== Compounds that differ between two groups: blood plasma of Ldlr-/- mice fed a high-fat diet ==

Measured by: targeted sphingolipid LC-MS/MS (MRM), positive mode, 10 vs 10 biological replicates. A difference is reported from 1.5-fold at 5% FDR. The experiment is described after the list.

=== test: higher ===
name	factor	replicates agreeing	q
HexCer 18:1;O2/18:1	7.5×	10/10	5e-05
SM 38:3;O2	6.8×	10/10	5e-05
SM 34:4;O2	6.3×	10/10	5e-05
SM 34:3;O2	6.1×	10/10	7e-07
Cer 18:0;O/22:1	3.5×	10/10	5e-05
SM 32:3;O2	3.3×	10/10	5e-05
SM 36:3;O2	3.1×	10/10	5e-05
Cer 18:1;O2/22:1	3.1×	10/10	0.02
SM 36:4;O2	2.8×	10/10	6e-05
SM 36:2;O2	2.2×	10/10	0.007
SM 38:2;O2	2.1×	10/10	0.01
SM 40:3;O2	1.8×	10/10	0.04

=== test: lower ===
molecule	factor	replicates agreeing	q
SM 36:1;O2	3.9×	10/10	7e-05
LacCer 18:1;O2/24:1	1.7×	10/10	0.02
SM 32:0;O2	1.7×	10/10	0.007
SM 32:1;O2	1.6×	10/10	0.004

What differed: trans fat high-fat diet vs cis fat high-fat diet. Male and female Ldlr-/- mice were fed 60% high-fat diets for 16 weeks. The trans diet used Primex, a partially hydrogenated vegetable shortening. The cis diet used lard and olive oil. Because the two diets come from different fat sources, they differ in overall fatty-acid composition as well as in double-bond geometry.

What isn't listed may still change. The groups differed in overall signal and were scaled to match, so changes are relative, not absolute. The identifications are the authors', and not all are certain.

Several sphingomyelins with three or four double bonds, such as SM 34:3, SM 34:4 and SM 38:3, are several-fold higher on the trans diet, and SM 36:1 is lower. These changes may reflect the broader fatty-acid makeup of partially hydrogenated oil rather than trans geometry alone. Targeted mass transitions also cannot tell cis and trans isomers apart.